**Pleurotus ostreatus PLEOSDRAFT_1067716 (Cytochrome P450)**

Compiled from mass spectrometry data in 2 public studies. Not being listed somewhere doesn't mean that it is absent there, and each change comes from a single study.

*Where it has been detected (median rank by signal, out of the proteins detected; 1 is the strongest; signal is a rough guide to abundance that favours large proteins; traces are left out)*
  cultured cells  #840 of 3500 (2 studies, 630 to 1100)

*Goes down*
  xylose only vs glucose only as carbon source, in Pleurotus ostreatus mycelium grown in submerged culture: 1.8× (n=2)
  70% glucose/30% xylose vs glucose only as carbon source, in Pleurotus ostreatus mycelium grown in submerged culture: 1.7× (n=2)